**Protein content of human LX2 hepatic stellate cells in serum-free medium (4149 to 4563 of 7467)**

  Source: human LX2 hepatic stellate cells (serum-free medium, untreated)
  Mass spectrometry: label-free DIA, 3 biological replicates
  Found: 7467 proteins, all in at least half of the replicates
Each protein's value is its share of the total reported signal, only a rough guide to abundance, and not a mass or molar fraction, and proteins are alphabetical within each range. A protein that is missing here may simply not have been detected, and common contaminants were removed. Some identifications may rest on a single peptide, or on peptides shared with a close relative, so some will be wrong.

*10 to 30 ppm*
  ABLIM3 Actin-binding LIM protein 3
  ACD Adrenocortical dysplasia protein homolog
  ACSS1 Acetyl-coenzyme A synthetase 2-like, mitochondrial
  ADCK1 AarF domain-containing protein kinase 1
  ADCY9 Adenylate cyclase type 9
  AFF4 AF4/FMR2 family member 4
  AHCYL2 Adenosylhomocysteinase 3
  AKT1S1 Proline-rich AKT1 substrate 1
  AKT3 RAC-gamma serine/threonine-protein kinase
  ALDH5A1 Succinate-semialdehyde dehydrogenase, mitochondrial
  ALS2 Alsin
  ANAPC5 Anaphase-promoting complex subunit 5
  ANKH Mineralization regulator ANKH
  ANKMY2 Ankyrin repeat and MYND domain-containing protein 2
  ANKRD17 Ankyrin repeat domain-containing protein 17
  ANKRD44 Serine/threonine-protein phosphatase 6 regulatory ankyrin repeat subunit B
  ANKS1A Ankyrin repeat and SAM domain-containing protein 1A
  ANP32B Acidic leucine-rich nuclear phosphoprotein 32 family member B
  AP3M2 AP-3 complex subunit mu-2
  ARFIP2 Arfaptin-2
  ARHGAP21 Rho GTPase-activating protein 21
  ARMH3 Armadillo-like helical domain-containing protein 3
  AS3MT Arsenite methyltransferase
  ASAP2 Arf-GAP with SH3 domain, ANK repeat and PH domain-containing protein 2
  ASRGL1 Isoaspartyl peptidase/L-asparaginase
  ATE1 Arginyl-tRNA--protein transferase 1
  ATP6V0A2 V-type proton ATPase 116 kDa subunit a 2
  ATP9A Probable phospholipid-transporting ATPase IIA
  ATP9B Probable phospholipid-transporting ATPase IIB
  ATPAF1 ATP synthase mitochondrial F1 complex assembly factor 1
  AVEN Cell death regulator Aven
  B4GALT7 Beta-1,4-galactosyltransferase 7
  BAG5 BAG family molecular chaperone regulator 5
  BIRC6 Dual E2 ubiquitin-conjugating enzyme/E3 ubiquitin-protein ligase BIRC6
  BLOC1S1 Biogenesis of lysosome-related organelles complex 1 subunit 1
  BORCS6 BLOC-1-related complex subunit 6
  BRAT1 Integrator complex assembly factor BRAT1
  BRIX1 Ribosome biogenesis protein BRX1 homolog
  BTN3A3 Butyrophilin subfamily 3 member A3
  C1orf174 UPF0688 protein C1orf174
  C2orf49 Ashwin
  CACNB3 Voltage-dependent L-type calcium channel subunit beta-3
  CAMLG Guided entry of tail-anchored proteins factor CAMLG
  CAPG Macrophage-capping protein
  CCDC25 Coiled-coil domain-containing protein 25
  CCDC85C Coiled-coil domain-containing protein 85C
  CCDC86 Coiled-coil domain-containing protein 86
  CCNY Cyclin-Y
  CD14 Monocyte differentiation antigen CD14
  CD151 CD151 antigen
  CDK19 Cyclin-dependent kinase 19
  CDK5RAP1 Mitochondrial tRNA methylthiotransferase CDK5RAP1
  CDYL Chromodomain Y-like protein
  CEBPZ CCAAT/enhancer-binding protein zeta
  CEP43 Centrosomal protein 43
  CGGBP1 CGG triplet repeat-binding protein 1
  CHCHD4 Mitochondrial intermembrane space import and assembly protein 40
  CHEK1 Serine/threonine-protein kinase Chk1
  CLPP ATP-dependent Clp protease proteolytic subunit, mitochondrial
  CLSPN Claspin
  CLU Clusterin
  CMC4 Cx9C motif-containing protein 4
  CNOT11 CCR4-NOT transcription complex subunit 11
  CNOT4 CCR4-NOT transcription complex subunit 4
  COL5A2 Collagen alpha-2(V) chain
  COMMD3 COMM domain-containing protein 3
  CPSF1 Cleavage and polyadenylation specificity factor subunit 1
  CPSF2 Cleavage and polyadenylation specificity factor subunit 2
  CRBN Protein cereblon
  CREB1 Cyclic AMP-responsive element-binding protein 1
  CRTC3 CREB-regulated transcription coactivator 3
  CSTF2T Cleavage stimulation factor subunit 2 tau variant
  CTDNEP1 CTD nuclear envelope phosphatase 1
  CTU1 Cytoplasmic tRNA 2-thiolation protein 1
  CUL7 Cullin-7
  CUTC Copper homeostasis protein cutC homolog
  CXXC1 CXXC-type zinc finger protein 1
  CYP2U1 Cytochrome P450 2U1
  DAXX Death domain-associated protein 6
  DCAKD Dephospho-CoA kinase domain-containing protein
  DCLK2 Serine/threonine-protein kinase DCLK2
  DCTPP1 dCTP pyrophosphatase 1
  DDX24 ATP-dependent RNA helicase DDX24
  DEGS1 Sphingolipid delta(4)-desaturase DES1
  DENND4C DENN domain-containing protein 4C
  DHTKD1 2-oxoadipate dehydrogenase complex component E1
  DHX57 Putative ATP-dependent RNA helicase DHX57
  DKC1 H/ACA ribonucleoprotein complex subunit DKC1
  DMXL2 DmX-like protein 2
  DNAJC11 DnaJ homolog subfamily C member 11
  DNLZ DNL-type zinc finger protein
  DNM1 Dynamin-1
  DOK1 Docking protein 1
  DPP8 Dipeptidyl peptidase 8
  DPYD Dihydropyrimidine dehydrogenase [NADP(+)]
  DRG2 Developmentally-regulated GTP-binding protein 2
  DSG2 Desmoglein-2
  DUS2 tRNA-dihydrouridine(20) synthase [NAD(P)+]-like
  DYM Dymeclin
  DYNLT3 Dynein light chain Tctex-type 3
  EEF2K Eukaryotic elongation factor 2 kinase
  EFR3A Protein EFR3 homolog A
  EHMT2 Histone-lysine N-methyltransferase EHMT2
  EIF2AK4 eIF-2-alpha kinase GCN2
  EIF4ENIF1 Eukaryotic translation initiation factor 4E transporter
  ELOA3D
  EML1 Echinoderm microtubule-associated protein-like 1
  EPB41 Protein 4.1
  ERAP2 Endoplasmic reticulum aminopeptidase 2
  ERI1 3'-5' exoribonuclease 1
  ERLEC1 Endoplasmic reticulum lectin 1
  ESF1 ESF1 homolog
  EVL Ena/VASP-like protein
  EXOSC10 Exosome complex component 10
  EXOSC3 Exosome complex component RRP40
  EXOSC5 Exosome complex component RRP46
  FAM234B Protein FAM234B
  FAM8A1 Protein FAM8A1
  FAM98A Protein FAM98A
  FASTKD2 FAST kinase domain-containing protein 2, mitochondrial
  FBN2 Fibrillin-2
  FBXL18 F-box/LRR-repeat protein 18
  FBXO9 F-box only protein 9
  FEM1C Protein fem-1 homolog C
  FGFR1 Fibroblast growth factor receptor 1
  FOXJ3 Forkhead box protein J3
  GAB1 GRB2-associated-binding protein 1
  GABPB1 GA-binding protein subunit beta-1
  GBP4 Guanylate-binding protein 4
  GCC1 GRIP and coiled-coil domain-containing protein 1
  GFRA1 GDNF family receptor alpha-1
  GLIPR2 Golgi-associated plant pathogenesis-related protein 1
  GLMN Glomulin
  GMEB1 Glucocorticoid modulatory element-binding protein 1
  GNL2 Nucleolar GTP-binding protein 2
  GNL3L Guanine nucleotide-binding protein-like 3-like protein
  GPALPP1 GPALPP motifs-containing protein 1
  GRAMD1A Protein Aster-A
  GSDMD Gasdermin-D
  GTPBP4 GTP-binding protein 4
  H3C1 Histone H3.1
  HAUS8 HAUS augmin-like complex subunit 8
  HIBCH 3-hydroxyisobutyryl-CoA hydrolase, mitochondrial
  HIKESHI Protein Hikeshi
  HJURP Holliday junction recognition protein
  HMBS Porphobilinogen deaminase
  HMGCL Hydroxymethylglutaryl-CoA lyase, mitochondrial
  HNMT Histamine N-methyltransferase
  HSD17B11 Estradiol 17-beta-dehydrogenase 11
  IFT22 Intraflagellar transport protein 22 homolog
  IKBKG NF-kappa-B essential modulator
  IL17RA Interleukin-17 receptor A
  ILVBL 2-hydroxyacyl-CoA lyase 2
  INTS1 Integrator complex subunit 1
  INTS12 Integrator complex subunit 12
  INTS14 Integrator complex subunit 14
  IQSEC2 IQ motif and SEC7 domain-containing protein 2
  IRAK4 Interleukin-1 receptor-associated kinase 4
  ISCA1 Iron-sulfur cluster assembly 1 homolog, mitochondrial
  ITFG2 KICSTOR complex protein ITFG2
  ITGB5 Integrin beta-5
  ITPR2 Inositol 1,4,5-trisphosphate-gated calcium channel ITPR2
  IVNS1ABP Influenza virus NS1A-binding protein
  JUND Transcription factor JunD
  KANSL3 KAT8 regulatory NSL complex subunit 3
  KCNMA1 Calcium-activated potassium channel subunit alpha-1
  KCTD12 BTB/POZ domain-containing protein KCTD12
  KDELR1 ER lumen protein-retaining receptor 1
  KDM2A Lysine-specific demethylase 2A
  KIF5A Kinesin heavy chain isoform 5A
  KIF7 Kinesin-like protein KIF7
  LAGE3 EKC/KEOPS complex subunit LAGE3
  LAMA5 Laminin subunit alpha-5
  LANCL2 LanC-like protein 2
  LCMT1 Leucine carboxyl methyltransferase 1
  LENG1 Leukocyte receptor cluster member 1
  LOX Protein-lysine 6-oxidase
  LSM2 U6 snRNA-associated Sm-like protein LSm2
  LTN1 E3 ubiquitin-protein ligase listerin
  LYN Tyrosine-protein kinase Lyn
  MAP3K20 Mitogen-activated protein kinase kinase kinase 20
  MAP3K4 Mitogen-activated protein kinase kinase kinase 4
  MAPK7 Mitogen-activated protein kinase 7
  MAPKAP1 Target of rapamycin complex 2 subunit MAPKAP1
  MARCHF6 E3 ubiquitin-protein ligase MARCHF6
  MASTL Serine/threonine-protein kinase greatwall
  MBD2 Methyl-CpG-binding domain protein 2
  MBNL2 Muscleblind-like protein 2
  ME1 NADP-dependent malic enzyme
  MED18 Mediator of RNA polymerase II transcription subunit 18
  MED4 Mediator of RNA polymerase II transcription subunit 4
  MEN1 Menin
  METTL1 tRNA (guanine-N(7)-)-methyltransferase
  METTL13 eEF1A lysine and N-terminal methyltransferase
  MFN1 Mitofusin-1
  MGLL Monoglyceride lipase
  MIA2 Melanoma inhibitory activity protein 2
  MICAL1 [F-actin]-monooxygenase MICAL1
  MICU2 Calcium uptake protein 2, mitochondrial
  MINPP1 Multiple inositol polyphosphate phosphatase 1
  MKLN1 Muskelin
  MRGBP MRG/MORF4L-binding protein
  MRPL28 Large ribosomal subunit protein bL28m
  MRPL35 Large ribosomal subunit protein bL35m
  MRPL4 Large ribosomal subunit protein uL4m
  MRPS30 Large ribosomal subunit protein mL65
  MSMO1 Methylsterol monooxygenase 1
  MTFR1L Mitochondrial fission regulator 1-like
  MTG2 Mitochondrial ribosome-associated GTPase 2
  MTIF3 Translation initiation factor IF-3, mitochondrial
  MTM1 Myotubularin
  MTMR1 Phosphatidylinositol-3-phosphate phosphatase MTMR1
  MTMR3 Phosphatidylinositol-3,5-bisphosphate 3-phosphatase MTMR3
  MTR Methionine synthase
  MTSS2 Protein MTSS 2
  MX1 Interferon-induced GTP-binding protein Mx1
  MYBL1 Myb-related protein A
  MYCBP2 E3 ubiquitin-protein ligase MYCBP2
  NAGLU Alpha-N-acetylglucosaminidase
  NDFIP1 NEDD4 family-interacting protein 1
  NEO1 Neogenin
  NFATC2IP NFATC2-interacting protein
  NFIC Nuclear factor 1 C-type
  NGLY1 Peptide-N(4)-(N-acetyl-beta-glucosaminyl)asparagine amidase
  NHEJ1 Non-homologous end-joining factor 1
  NLGN2 Neuroligin-2
  NOP14 Nucleolar protein 14
  NRBF2 Nuclear receptor-binding factor 2
  NRBP2 Nuclear receptor-binding protein 2
  NSMAF Protein FAN
  NSRP1 Nuclear speckle splicing regulatory protein 1
  NT5DC3 5'-nucleotidase domain-containing protein 3
  NTAN1 Protein N-terminal asparagine amidohydrolase
  NUFIP1 FMR1-interacting protein NUFIP1
  NUTF2 Nuclear transport factor 2
  NXN Nucleoredoxin
  ORC4 Origin recognition complex subunit 4
  OSTF1 Osteoclast-stimulating factor 1
  PAAF1 Proteasomal ATPase-associated factor 1
  PARL Presenilin-associated rhomboid-like protein, mitochondrial
  PARVB Beta-parvin
  PAXX Protein PAXX
  PCNT Pericentrin
  PDE1C Dual specificity calcium/calmodulin-dependent 3',5'-cyclic nucleotide phosphodiesterase 1C
  PDE4DIP Myomegalin
  PDHX Pyruvate dehydrogenase protein X component, mitochondrial
  PDK2 [Pyruvate dehydrogenase (acetyl-transferring)] kinase isozyme 2, mitochondrial
  PDLIM3 PDZ and LIM domain protein 3
  PECR Peroxisomal trans-2-enoyl-CoA reductase
  PFDN6 Prefoldin subunit 6
  PFKFB2 6-phosphofructo-2-kinase/fructose-2,6-bisphosphatase 2
  PHACTR2 Phosphatase and actin regulator 2
  PIK3R1 Phosphatidylinositol 3-kinase regulatory subunit alpha
  PIP4P1 Type 1 phosphatidylinositol 4,5-bisphosphate 4-phosphatase
  PIP5K1A Phosphatidylinositol 4-phosphate 5-kinase type-1 alpha
  PLAUR Urokinase plasminogen activator surface receptor
  PLPP1 Phospholipid phosphatase 1
  PNN Pinin
  PNO1 RNA-binding protein PNO1
  POLE4 DNA polymerase epsilon subunit 4
  POLR1D DNA-directed RNA polymerases I and III subunit RPAC2
  POLR2M DNA-directed RNA polymerase II subunit GRINL1A
  POLR3K DNA-directed RNA polymerase III subunit RPC10
  POMGNT2 Protein O-linked-mannose beta-1,4-N-acetylglucosaminyltransferase 2
  PPP1R11 E3 ubiquitin-protein ligase PPP1R11
  PPP2R5C Serine/threonine-protein phosphatase 2A 56 kDa regulatory subunit gamma isoform
  PPP3CC Serine/threonine-protein phosphatase 2B catalytic subunit gamma isoform
  PRKAG2 5'-AMP-activated protein kinase subunit gamma-2
  PRMT3 Protein arginine N-methyltransferase 3
  PRUNE1 Exopolyphosphatase PRUNE1
  PSRC1 Proline/serine-rich coiled-coil protein 1
  PTGR3 Prostaglandin reductase 3
  PTK2 Focal adhesion kinase 1
  PTTG1IP Pituitary tumor-transforming gene 1 protein-interacting protein
  PUDP Pseudouridine-5'-phosphatase
  QRSL1 Glutamyl-tRNA(Gln) amidotransferase subunit A, mitochondrial
  RABEPK Rab9 effector protein with kelch motifs
  RAD17 Cell cycle checkpoint protein RAD17
  RANBP10 Ran-binding protein 10
  RAP2B Ras-related protein Rap-2b
  RAPGEF1 Rap guanine nucleotide exchange factor 1
  RASA1 Ras GTPase-activating protein 1
  RBBP5 Retinoblastoma-binding protein 5
  RBL1 Retinoblastoma-like protein 1
  RBM24 RNA-binding protein 24
  RBM33 RNA-binding protein 33
  RBSN Rabenosyn-5
  RCCD1 RCC1 domain-containing protein 1
  REPS2 RalBP1-associated Eps domain-containing protein 2
  REXO4 RNA exonuclease 4
  RHBDF2 Inactive rhomboid protein 2
  RIF1 Telomere-associated protein RIF1
  RINT1 RAD50-interacting protein 1
  RNF13 E3 ubiquitin-protein ligase RNF13
  RNF185 E3 ubiquitin-protein ligase RNF185
  RNF220 E3 ubiquitin-protein ligase RNF220
  RPL39 Large ribosomal subunit protein eL39
  RPRD2 Regulation of nuclear pre-mRNA domain-containing protein 2
  RRP36 Ribosomal RNA processing protein 36 homolog
  S1PR3 Sphingosine 1-phosphate receptor 3
  SAPCD2 Suppressor APC domain-containing protein 2
  SCAMP2 Secretory carrier-associated membrane protein 2
  SCARF2 Scavenger receptor class F member 2
  SCFD2 Sec1 family domain-containing protein 2
  SCO2 Protein SCO2 homolog, mitochondrial
  SCRN2 Secernin-2
  SDCBP Syntenin-1
  SELENOK Selenoprotein K
  SELENOS Selenoprotein S
  SEPTIN5 Septin-5
  SEPTIN6 Septin-6
  SESN1 Sestrin-1
  SESTD1 SEC14 domain and spectrin repeat-containing protein 1
  SF3B6 Splicing factor 3B subunit 6
  SH3BP1 SH3 domain-binding protein 1
  SH3D19 SH3 domain-containing protein 19
  SH3PXD2A SH3 and PX domain-containing protein 2A
  SIL1 Nucleotide exchange factor SIL1
  SKA3 Spindle and kinetochore-associated protein 3
  SLC16A2 Monocarboxylate transporter 8
  SLC1A4 Neutral amino acid transporter A
  SLC25A4 ADP/ATP translocase 1
  SLC27A1 Long-chain fatty acid transport protein 1
  SLC35A3 UDP-N-acetylglucosamine transporter
  SLC4A1AP Kanadaptin
  SLC7A5 Large neutral amino acids transporter small subunit 1
  SMARCAL1 SWI/SNF-related matrix-associated actin-dependent regulator of chromatin subfamily A-like protein 1
  SMIM20 Small integral membrane protein 20
  SMYD4 Protein-lysine N-methyltransferase SMYD4
  SNX30 Sorting nexin-30
  SNX33 Sorting nexin-33
  SPEN Msx2-interacting protein
  SPOCK1 Testican-1
  SRFBP1 Serum response factor-binding protein 1
  SRRM1 Serine/arginine repetitive matrix protein 1
  STAT2 Signal transducer and activator of transcription 2
  STK11IP Serine/threonine-protein kinase 11-interacting protein
  STX18 Syntaxin-18
  SUMO3 Small ubiquitin-related modifier 3
  SUPV3L1 ATP-dependent RNA helicase SUPV3L1, mitochondrial
  SVIP Small VCP/p97-interacting protein
  SYNC Syncoilin
  SYNE1 Nesprin-1
  SYNJ1 Synaptojanin-1
  TAF6L TAF6-like RNA polymerase II p300/CBP-associated factor-associated factor 65 kDa subunit 6L
  TAPT1 Transmembrane anterior posterior transformation protein 1 homolog
  TBC1D13 TBC1 domain family member 13
  TBC1D22A TBC1 domain family member 22A
  TBC1D2B TBC1 domain family member 2B
  TBC1D4 TBC1 domain family member 4
  TCF3 Transcription factor E2-alpha
  TCHP Trichoplein keratin filament-binding protein
  TFB1M Dimethyladenosine transferase 1, mitochondrial
  THOC3 THO complex subunit 3
  TIMP1 Metalloproteinase inhibitor 1
  TK2 Thymidine kinase 2, mitochondrial
  TM7SF3 Transmembrane 7 superfamily member 3
  TMEM104 Transmembrane protein 104
  TMEM11 Transmembrane protein 11, mitochondrial
  TMEM126B Complex I assembly factor TMEM126B, mitochondrial
  TMEM177 Transmembrane protein 177
  TMEM51 Transmembrane protein 51
  TMEM63A Mechanosensitive cation channel TMEM63A
  TNIK TRAF2 and NCK-interacting protein kinase
  TNS2 Tensin-2
  TOP3A DNA topoisomerase 3-alpha
  TP53I3 Quinone oxidoreductase PIG3
  TRAPPC11 Trafficking protein particle complex subunit 11
  TRAPPC8 Trafficking protein particle complex subunit 8
  TRIM16 Tripartite motif-containing protein 16
  TRIM24 Transcription intermediary factor 1-alpha
  TRIM33 E3 ubiquitin-protein ligase TRIM33
  TRIM65 E3 ubiquitin-protein ligase TRIM65
  TRIT1 tRNA dimethylallyltransferase
  TTC19 Tetratricopeptide repeat protein 19, mitochondrial
  TTC27 Tetratricopeptide repeat protein 27
  TTC5 Tetratricopeptide repeat protein 5
  TUBB4A Tubulin beta-4A chain
  TUT7 Terminal uridylyltransferase 7
  TVP23B Golgi apparatus membrane protein TVP23 homolog B
  TXNDC9 Thioredoxin domain-containing protein 9
  TXNIP Thioredoxin-interacting protein
  UBAC1 Ubiquitin-associated domain-containing protein 1
  UBAC2 Ubiquitin-associated domain-containing protein 2
  UBQLN4 Ubiquilin-4
  UCKL1 Uridine-cytidine kinase-like 1
  USF1 Upstream stimulatory factor 1
  USP1 Ubiquitin carboxyl-terminal hydrolase 1
  USP16 Ubiquitin carboxyl-terminal hydrolase 16
  UTP20 Small subunit processome component 20 homolog
  VAMP5 Vesicle-associated membrane protein 5
  VANGL1 Vang-like protein 1
  VPS13B Intermembrane lipid transfer protein VPS13B
  VPS72 Vacuolar protein sorting-associated protein 72 homolog
  VRK1 Serine/threonine-protein kinase VRK1
  WDR26 WD repeat-containing protein 26
  WDR36 WD repeat-containing protein 36
  WDR55 WD repeat-containing protein 55
  WNK4 Serine/threonine-protein kinase WNK4
  WWP2 NEDD4-like E3 ubiquitin-protein ligase WWP2
  XPA DNA repair protein complementing XP-A cells
  XPO6 Exportin-6
  XXYLT1 Xyloside xylosyltransferase 1
  YIPF3 Protein YIPF3
  YPEL5 Protein yippee-like 5
  ZDHHC18 Palmitoyltransferase ZDHHC18
  ZFAND5 AN1-type zinc finger protein 5
  ZFYVE1 Zinc finger FYVE domain-containing protein 1
  ZFYVE26 Zinc finger FYVE domain-containing protein 26
  ZHX2 Zinc fingers and homeoboxes protein 2
  ZMYM3 Zinc finger MYM-type protein 3
  ZNF326 DBIRD complex subunit ZNF326
  ZNF609 Zinc finger protein 609
  ZNF618 Zinc finger protein 618
  ZNF622 Cytoplasmic 60S subunit biogenesis factor ZNF622